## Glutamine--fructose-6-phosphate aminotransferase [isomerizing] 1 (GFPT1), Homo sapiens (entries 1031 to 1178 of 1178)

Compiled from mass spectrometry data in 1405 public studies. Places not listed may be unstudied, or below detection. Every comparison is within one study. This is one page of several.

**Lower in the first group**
normal human dermal fibroblasts cultured in vitro; conversion into adipocyte-like cells vs non-converted fibroblasts: 2.4x (n=6)
human neural stem cells differentiated in culture for 14 days vs human neural stem cells in culture; 14 days of differentiation (PBS) vs undifferentiated: 1.8x (n=3)
human neocortex-derived neuroepithelial stem cell cultures; 60 days of differentiation vs undifferentiated stem cells: 2.4x (n=3)
human neocortex-derived neuroepithelial stem cell cultures; 90 days of differentiation vs undifferentiated stem cells: 1.9x (n=3)
human neocortex-derived neuroepithelial stem cell cultures; 120 days of differentiation vs undifferentiated stem cells: 3.6x (n=2)
conditioned medium of human DiFi colorectal cancer cells; 3D bioreactor vs 2D plate culture, supermeres: 8x (n=3)
embryoid bodies differentiated from human hi12 iPSCs vs human hi12 induced pluripotent stem cells; embryoid bodies vs iPSCs: 1.6x (n=3)
embryoid bodies differentiated from human H9 embryonic stem cells vs human H9 embryonic stem cells; embryoid body differentiation vs undifferentiated stem cells: 1.5x (n=3)
FACS-sorted erythroid cells from in vitro differentiation of human CD34+ hematopoietic stem and progenitor cells; orthochromatic stage vs polychromatophilic stage: 1.7x (n=4)
laser-microdissected epithelial cells from human fallopian tube lesions and high-grade serous carcinoma; STIL vs FOXJ1-negative epithelium: 1.6x (n=8)
human HEK293T cells; chronic heat stress 39 °C for 4 days vs 37 °C, wild type: 1.6x (n=3)
extracellular vesicles from human HEK-293T cells; TSPAN2 overexpression vs CD63 overexpression: 1.5x (n=3)
ionizing radiation-induced senescent human hTERT RPE-1 cells; PRDX6 siRNA vs non-targeting siRNA, in senescent cells: 1.9x (n=8)
human imBMEP-A immortalized bone marrow erythroid progenitor cells; day 7 vs day 0 of differentiation: 1.6x (n=8)
human hiPSC-derived Ngn2-induced neurons vs human hiPSCs; Ngn2-induced neurons (18 days) vs hiPSCs: 3.2x (n=2)
human iPSC-derived NGN2-induced glutamatergic neurons; differentiation time point 10 vs time point 1: 2.1x (n=2)
H9 human embryonic stem cells differentiating into induced neurons by NGN2 induction; day 1 vs day 0 of neuronal differentiation: 1.3x (n=2)
H9 human embryonic stem cells differentiating into induced neurons by NGN2 induction; day 2 vs day 0 of neuronal differentiation: 1.5x (n=2)
H9 human embryonic stem cells differentiating into induced neurons by NGN2 induction; day 4 vs day 0 of neuronal differentiation: 2.3x (n=2)
H9 human embryonic stem cells differentiating into induced neurons by NGN2 induction; day 6 vs day 0 of neuronal differentiation: 3x (n=2); this study has 3 more such comparisons
human iPSC-derived NGN2-induced glial-free excitatory neurons (igNeurons) differentiated from iPSCs; 9 days of differentiation vs undifferentiated iPSCs: 3.1x (n=3)
human iPSC-derived NGN2-induced glial-free excitatory neurons (igNeurons) differentiated from iPSCs; day 40 neurons vs undifferentiated iPSCs: 2.9x (n=3)
human iPSC-derived cardiomyocytes; day 60 vs day 5 of maturation, cTnC D65A mutant: 2.1x (n=3)
human induced pluripotent stem cells differentiated into keratinocytes in culture; passage 0 vs day 17 of differentiation: 1.9x (n=5)
human KOLF2.1J iPSCs differentiated into neurons in culture; day 3 of neuronal differentiation vs undifferentiated iPSCs: 1.8x (n=5)
human KOLF2.1J iPSCs differentiated into neurons in culture; day 7 of neuronal differentiation vs undifferentiated iPSCs: 2.6x (n=5)
human KOLF2.1J iPSCs differentiated into neurons in culture; day 10 of neuronal differentiation vs undifferentiated iPSCs: 3.2x (n=5)
human KOLF2.1J iPSCs differentiated into neurons in culture; day 14 of neuronal differentiation vs undifferentiated iPSCs: 3.9x (n=5); this study has 2 more such comparisons
human NGN3-inducible iPSC-derived neurons (NGN3m line) differentiated in culture; day 3 vs day 0 of doxycycline-induced NGN3 differentiation: 1.6x (n=3)
human NGN3-inducible iPSC-derived neurons (NGN3m line) differentiated in culture; day 5 vs day 0 of doxycycline-induced NGN3 differentiation: 2.3x (n=3)
human iPSC-derived (KOLF2.1J) neurons differentiated for 21 days; HSV-1 (MOI 0.1, 5 days) vs mock infection: 1.8x (n=3)
human iPSC-derived (KOLF2.1J) neurons differentiated for 21 days; HSV-1 (MOI 1, 5 days) vs mock infection: 1.7x (n=3)
human Ff-I01 iPSCs differentiated into hepatocyte-like cells in 2D culture; day 7 of differentiation vs day 0 iPSCs: 1.5x (n=3)
immortalized human KM155C25 skeletal muscle satellite cells; differentiation day 1 (24 h) vs proliferating myoblasts (day -1): 1.4x (n=3)
immortalized human KM155C25 skeletal muscle satellite cells; differentiation day 2 (48 h) vs proliferating myoblasts (day -1): 1.3x (n=3)
human LUHMES cells differentiated towards neurons in culture; day 15 of differentiation vs day 0, wild type: 1.6x (n=3)
early-stage non-small cell lung cancer tumours; squamous cell carcinoma vs adenocarcinoma: 1.4x (n=32)
early-stage non-small cell lung cancer tumours; large cell neuroendocrine carcinoma vs adenocarcinoma: 1.4x (n=10)
human MHH-ES-1 Ewing sarcoma cells with doxycycline-inducible EWSR1-FLI1 shRNA; doxycycline-induced EWSR1-FLI1 knockdown vs untreated: 1.8x (n=3)
human NB1 neuroblastoma cells; ALKAL2 with lorlatinib vs ALKAL2 alone, 24 h: 2x (n=2)
neural progenitor cells differentiated from human induced pluripotent stem cells vs human induced pluripotent stem cells; neural progenitor cells vs pluripotent stem cells: 5.4x (n=6)
3D neural stem cell spheroids derived from human SBAD2 iPSCs by neural induction vs human SBAD2 induced pluripotent stem cells; day 21 neural stem cells vs day 0 iPSCs: 1.7x (n=5)
formalin-fixed paraffin-embedded pancreas tissue from people; acinar cell carcinoma vs normal: 1.9x (n=9)
formalin-fixed paraffin-embedded pancreas tissue from people; pancreatoblastoma vs normal: 4.3x (n=9)
formalin-fixed paraffin-embedded pancreas tissue from people; pancreatic ductal adenocarcinoma vs normal: 3x (n=9)
human PaTu-8902 pancreatic cancer cells; 5 uM brequinar (24 h) vs DMSO: 1.4x (n=3)
human PaTu-8902 pancreatic cancer cells; 500 nM brequinar (7 days) vs DMSO: 1.7x (n=3)
single human PC3 prostate cancer cells; cisplatin-induced drug-resistant cells vs parental: 2.5x (n=72)
human POE Ewing sarcoma cells with doxycycline-inducible EWSR1-FLI1 shRNA; doxycycline-induced EWSR1-FLI1 knockdown vs untreated: 1.9x (n=3)
human RD-ES Ewing sarcoma cells with doxycycline-inducible EWSR1-FLI1 shRNA; doxycycline-induced EWSR1-FLI1 knockdown vs untreated: 1.6x (n=3)
primary human retinal endothelial cells; miR-143 mimic vs scrambled control miRNA: 1.6x (n=4)
patient-derived SU-DIPGXIII diffuse midline glioma cells; FB23-2 (8 µM, 24 h) vs DMSO: 4.3x (n=3)
human SUM159 breast cancer cells; MZ1-resistant vs parental: 1.5x (n=4)
PMA-differentiated human THP-1 macrophages vs human THP-1 cells; PMA-differentiated M0 macrophages vs undifferentiated THP-1 monocytes: 1.9x (n=3)
extracellular vesicles from human U266 multiple myeloma cells vs extracellular vesicles from human MM.1s multiple myeloma cells; U266 EVs vs MM.1s EVs: 1.8x (n=3)
chromatin fraction of human U2OS cells; H2O2 (60 min) vs untreated: 1.6x (n=4)
human UM-Chor1 chordoma cells expressing Cas9; TBXT-inhibiting DARPin D4 vs control DARPin E3_5, both with non-targeting sgRNA: 1.8x (n=3)
human UM-Chor1 chordoma cells expressing Cas9; TBXT-inhibiting DARPin D4 vs control DARPin E3_5, both with IGFBP3 knockout: 1.7x (n=3)
human WaGa Merkel cell carcinoma cells; TA shRNA knockdown vs no knockdown, both with doxycycline for 9 days: 2.7x (n=3)
human WaGa Merkel cell carcinoma cells; TA shRNA knockdown vs wild type (10 days): 2.3x (n=3)

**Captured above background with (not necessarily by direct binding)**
anti-FLAG pull-downs from human 293FT cells; FLAG-SPSB1 pull-down vs empty vector pull-down: quantified only in SPSB1 bait (n=4)
anti-HA pull-downs from human A549 cells constitutively expressing HA-tagged proteins; HA-ATL3 pull-down vs HA tag alone, dengue virus 2 infected: 11x (n=4)
anti-His pull-downs from human A549 lung carcinoma cells transfected with GFP-His-tagged constructs; NCAP-GFP-His pull-down vs GFP-His alone, both untreated: 5.1x (n=3)
PhastID proximity-labeling streptavidin pull-downs from human A549 cells; KRAS G12V PhastID pull-down vs no-bait control: quantified only in KRAS G12V bait (n=3)
neural cells differentiated for 28 days from human induced pluripotent stem cell-derived neuroepithelial stem cells; HNRNPU pull-down vs rabbit IgG control: quantified only in Day 28 HNRNPU IP (n=2)
streptavidin pull-downs of BioID-labelled proteins from human Flp-In T-REx 293 cells; UXT BioID vs EGFP BioID, starvation: 2.7x (n=3)
chromatin immunoprecipitates from doxycycline-induced human H9-TCF7L1 embryonic stem cells; anti-FLAG (FLAG-TCF7L1) pull-down vs IgG control: 11x (n=3)
immunoprecipitates from DSP-crosslinked human HCT116 cells; anti-Protrudin immunoprecipitation vs no-antibody control: 2.7x (n=3)
anti-IGF2BP3 or control IgG immunoprecipitates from human HCT116 cells; anti-IGF2BP3 pull-down vs control IgG, DMSO vehicle: 35x (n=3)
anti-IGF2BP3 or control IgG immunoprecipitates from human HCT116 cells; anti-IGF2BP3 pull-down vs control IgG, tunicamycin: 44x (n=3)
anti-IGF2BP3 or control IgG immunoprecipitates from human HCT116 cells; anti-IGF2BP3 pull-down with RNase wash vs control IgG, DMSO vehicle: 40x (n=3)
streptavidin pull-downs of biotinylated proteins from human HEK293 cells; APEX2-CFTR WT pull-down vs non-transfected cells: 4.5x (n=3)
anti-FLAG pull-downs from human HEK293 cells stably expressing Gαq with doxycycline-inducible FLAG-RhoA; FLAG-RhoA induced with doxycycline vs no doxycycline: 4x (n=3)
APEX2 proximity-labelling streptavidin pull-downs from human HEK293 Flp-In T-REx cells; APEX2-ULK1 vs APEX2 alone, both with non-targeting siRNA: 4.3x (n=3)
anti-GFP pull-downs from human HEK293 cells; GFP-NRBP1 pull-down vs wild-type cells (no GFP), untreated: 2.1x (n=5, technical repeats)
pull-downs from the nuclear fraction of DSP-crosslinked human HEK293-F cells; anti-CCT3 IP vs mock IgG IP, nuclear fraction: quantified only in nucleus CCT3 (n=4)
streptavidin pull-downs from human HEK293T cells transiently expressing BirA* fusion proteins; HDAC1-BirA* pull-down vs BirA*-NLS: 2.3x (n=3)
streptavidin pull-downs from lysates of human HEK293T cells; CQ83 probe vs no probe: 2.9x (n=2, technical repeats)
anti-HA pull-downs from human HEK293T cells; HA-NS1 (F103/M106, G184) pull-down vs untransfected control: 4.9x (n=4)
acyl-biotin exchange pull-downs from human HEK293T cells; with hydroxylamine vs without hydroxylamine: 7.9x (n=2)
anti-HA pull-downs from human HEK293T AIFM1 knockout cells; AIFM1-HA pull-down vs mock: quantified only in AIFM1-HA (n=4)
anti-FLAG pull-downs from human HEK293T cells co-expressing FICD and PLD3; FICD-FLAG pull-down vs untagged FICD control: 2.4x (n=3)
anti-FLAG pull-downs from human HEK293T cells expressing dCas9 and a CXCR4-targeting gRNA; MCP-HSF1-VIRF2 pull-down vs unfused MCP pull-down: quantified only in HSF1-VIRF2 (n=4)
anti-FLAG pull-downs from human HEK293T cells expressing dCas9 and a CXCR4-targeting gRNA; MCP-VIRF2-HSF1 pull-down vs unfused MCP pull-down: quantified only in VIRF2-HSF1 (n=4)
anti-FLAG pull-downs from human HEK293T cells expressing dCas9 and a CXCR4-targeting gRNA; MCP-MLLx3-HSF1 pull-down vs unfused MCP pull-down: quantified only in MLLx3-HSF1 (n=4)
anti-FLAG pull-downs from human HEK293T cells expressing dCas9 and a CXCR4-targeting gRNA; MCP-HSF1-BEL1 pull-down vs unfused MCP pull-down: quantified only in HSF1-BEL1 (n=4); this study has 4 more such comparisons
anti-FLAG pull-downs from human HEK293T cells; NUDT5-3xFlag pull-down vs untagged control pull-down: 2.9x (n=3, technical repeats)
anti-FLAG pull-downs from human HEK293T cells; NUDT5 Y74F-3xFlag pull-down vs untagged control pull-down: 2.6x (n=3, technical repeats)
antibody pull-downs from DSSO-crosslinked human Jurkat cells; anti-NOP14 pull-down vs isotype IgG control, cells treated with 10 nM vioprolide A: quantified only in NOP14 Ab, VioA (n=4)
streptavidin pull-downs of biotinylated proteins from human MRC-5/hTERT lung fibroblasts expressing TurboID fusions; IFNAR1-TurboID vs Lyn11-GFP-TurboID, both with IFN-α2 for 60 min: 3.5x (n=3)
streptavidin pull-downs from a human pancreatic cell line (KP4, Suit-2 or h6c7) expressing BirA* constructs; BirA*-KRasG12V pull-down vs BirA* alone, cells on plastic dishes: 2.2x (n=3)
streptavidin pull-downs from human SH-SY5Y cells stably expressing myc-APEX2-CCNF; APEX2-CCNF biotinylation with biotin-phenol vs without biotin-phenol: 56x (n=3)
anti-HA pull-downs from human SH-SY5Y cells stably expressing HA-FLAG-tagged proteins; HA-FLAG-CCNF pull-down vs HA-FLAG-TBC1D7 pull-down: 5.6x (n=3)
biotin-neutravidin enrichments of photo-crosslinked, clicked proteins from human SJSA-1 osteosarcoma cells; probe PP-2 vs parent compound without probe: quantified only in probe (n=4)
anti-FLAG pull-downs from human SW480 colon cancer cells; Flag-Tet2CD pull-down vs empty vector pull-down: quantified only in SW480 Tet2CD (n=3, technical repeats)
anti-GFP nanobody pull-downs from nuclear extracts of human U2OS cells; YFP-PML pull-down vs wild-type control pull-down, both treated with 1 uM arsenic for 2 h: 2.6x (n=4)
APEX2 proximity-labelling streptavidin pull-downs from human U2OS Flp-In T-REx cells expressing mitochondria-anchored FRB-FIS1; APEX2-ULK1 wild type vs APEX2 alone, both tethered to mitochondria: 4.1x (n=3)

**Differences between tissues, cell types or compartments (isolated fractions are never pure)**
Homo sapiens; embryonal carcinoma cells vs foreskin fibroblasts: 1.7x higher (n=3)
Homo sapiens; primary adipocytes vs stromal vascular fraction: 3.5x higher (n=7)
archival FFPE triple-negative breast cancer tissue, laser-microdissected cellular neighborhoods; immune-enriched vs tumor-enriched cellular neighborhood: 1.5x lower (n=4)
Homo sapiens CD4+ T cells; nucleus vs cytosol, resting cells: 6.5x lower (n=3)
Homo sapiens CD4+ T cells; membrane/organelle fraction vs cytosol, resting cells: 4.2x lower (n=3)
Homo sapiens cultured cells; nucleus vs cytoplasm in mock-infected cells: 5.7x lower (n=4)
conditioned medium of human DiFi colorectal cancer cells; supermeres vs extracellular vesicle pellet, 2D culture: 2.7x lower (n=3)
conditioned medium of human DiFi colorectal cancer cells; supermeres vs extracellular vesicle pellet, 3D culture: 29x lower (n=3)
laser-capture microdissected formalin-fixed lung tissue from humans; epithelium overlying fibroblastic foci vs IPF alveoli: 2.3x higher (n=11)
Homo sapiens; fibroblasts vs embryonic stem cells: 1.9x lower (n=3)
Homo sapiens; fibroblasts vs iPSCs: 1.4x higher (n=3)
Homo sapiens foreskin fibroblasts; nuclear vs cytoplasmic fraction, mock-infected: 5x lower (n=3)
Homo sapiens; tumor cell regions vs cancer-associated fibroblast regions: 3.1x higher (n=3)
Homo sapiens; HCT116 vs HCT15 cells, both with BSA vehicle: 1.8x lower (n=6)
Homo sapiens HEK293F cells; nuclear fraction vs cytoplasmic fraction: 4.7x lower (n=4)
Homo sapiens; hepatic stellate cells vs hepatocytes: 2.4x higher (n=3)
Homo sapiens; HepG2 cells vs PH5CH hepatocytes: 3.4x higher (n=3)
Homo sapiens; HT-29 cells vs iPSCs: 1.3x higher (n=3)
Homo sapiens; Huh-7 Lunet hepatoma cells vs HEK293 cells: 3.7x higher (n=4)
Homo sapiens; hiPS cells vs HEK293 cells, both carrying inducible KRAB-dCas9: 2x higher (n=3)
Homo sapiens iPSC-derived cortical neurons; neurites vs somata, wild-type ZNF804A: 1.8x higher (n=5)
Homo sapiens; KURAMOCHI vs NIHOVCAR3 cells: 3.4x higher (n=6)
Homo sapiens; low-density vs normal-density neutrophils, both from G-CSF-treated donors: 1.9x higher (n=6)
extracellular vesicles from human MDA-MB-231 breast cancer cells; MoVes vs small EVs: 1.9x lower (n=3)
human neural stem cells; nucleus vs whole cell input: 4x lower (n=4)
human neural stem cells; nucleus vs cytosol: 4.7x lower (n=4)
Homo sapiens; hSYN1::dTomato+ neurons vs SOX2::EGFP+ progenitors at day 40: 1.7x lower (n=3)
Homo sapiens; islets vs exocrine tissue, non-pregnant: 2x lower (n=6)
Homo sapiens; stroma vs tumor epithelium: 4.5x lower (n=15)
Homo sapiens; PC3 vs 22RV1 cells, both vehicle controls in full medium: 2.4x higher (n=2)
Homo sapiens cell surface; RS4;11 B-ALL cells vs EBV B lymphoblastoid cells: 4.5x lower (n=3)
human SW480 colorectal cancer cells; small membrane-bound remnants vs cell lysate: 1.7x higher (n=3)
human SW620 colorectal cancer cells; small membrane-bound remnants vs cell lysate: 1.6x higher (n=3)
Homo sapiens; fibroblast-like synoviocytes vs mesenchymal stromal cells: 2.9x lower (n=5)
Homo sapiens; whole adipose tissue vs stromal vascular fraction: 2.1x higher (n=7)

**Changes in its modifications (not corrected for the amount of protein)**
K48 ubiquitylation (GlyGly on lysine) (Q06210): left atrial appendage tissue of patients undergoing cardiac valve surgery; atrial fibrillation vs sinus rhythm: 4.1x lower (n=3)
S103 phosphorylation (Q06210): human RPE-1 retinal pigment epithelial cells; DYRK1A(WT)-SFB overexpression vs parental: 1.7x higher (n=4)
S261 phosphorylation (Q06210): human 5637 bladder cancer cells; hypoxia and glucose deprivation vs normoxia and glucose-replete: 1.6x higher (n=3)
S261 phosphorylation (Q06210): human Jurkat T cells; activation for 6 h vs unstimulated: 1.8x lower (n=3)
S261 phosphorylation (Q06210): human MCF-7 breast cancer cells; FGF4 (1 h) vs untreated: 2.2x lower (n=3)
S261 phosphorylation (Q06210): human OE19 oesophageal adenocarcinoma cells; lapatinib (24 h) vs DMSO: 1.7x higher (n=3)
S261 phosphorylation (Q06210): human OVCAR5 ovarian cancer cells; cisplatin for 24 h vs untreated, V5 control cells: 2.1x lower (n=4)
S261 phosphorylation (Q06210): human OVCAR5 ovarian cancer cells; cisplatin for 24 h vs untreated, V5-CT45 cells: 2.7x lower (n=4)
S261 phosphorylation (Q06210): differentiated human SGBS adipocytes at day 12; 2 µM rosiglitazone vs solvent control: 2x higher (n=4)
S261 phosphorylation (Q06210): differentiated human SGBS adipocytes at day 12 vs human SGBS preadipocytes; differentiated adipocytes (solvent) vs preadipocytes: 1.5x higher (n=4)
S340 phosphorylation (Q06210): human HepG2 cells; 10% serum (10 min) vs untreated: 3.4x lower (n=4)
T262 phosphorylation (Q06210): human pluripotent stem cells differentiating into cerebral organoids; 1 day vs 0 min of differentiation: 3.2x lower (n=4)
T262 phosphorylation (Q06210): human pluripotent stem cells differentiating into cerebral organoids; 4 days vs 0 min of differentiation: 3.8x lower (n=4)
T262 phosphorylation (Q06210): human pluripotent stem cells differentiating into cerebral organoids; 8 days vs 0 min of differentiation: 2.6x lower (n=4)
T262 and/or T263 phosphorylation (Q06210): differentiated human SGBS adipocytes at day 12; 2 µM rosiglitazone vs solvent control: 1.8x higher (n=4)
T262 and/or T263 phosphorylation (Q06210): differentiated human SGBS adipocytes at day 12 vs human SGBS preadipocytes; differentiated adipocytes (solvent) vs preadipocytes: 1.7x higher (n=4)